FTN_1272 Proton-dependent oligopeptide transporter (POT) family protein, di-or tripeptide:H+ symporter in Francisella tularensis

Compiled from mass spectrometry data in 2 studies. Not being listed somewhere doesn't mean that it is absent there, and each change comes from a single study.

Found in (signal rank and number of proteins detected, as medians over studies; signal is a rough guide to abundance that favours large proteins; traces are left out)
• cultured cells  #760 of 1300 (1 study)

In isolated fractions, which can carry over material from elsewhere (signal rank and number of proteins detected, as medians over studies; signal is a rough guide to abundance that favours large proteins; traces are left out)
• cultured cells, membranes  #170 of 1100 (1 study)

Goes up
• membrane-enriched fraction of Francisella tularensis subsp. novicida U112 cultures | lpxD1 null mutant vs wild type, both at 18 °C | 2.1× (n=3)
• membrane-enriched fraction of Francisella tularensis subsp. novicida U112 cultures | lpxD1 null mutant vs wild type, both at 21 °C | 1.7× (n=3)
• membrane-enriched fraction of Francisella tularensis subsp. novicida U112 cultures | lpxD1 null mutant vs wild type, both at 25 °C | 2× (n=3)

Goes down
• Francisella novicida U112 (CIP56.12) bacterial cultures grown in MMH medium to late logarithmic phase | ldcF deletion vs wild type | 2.4× (n=5)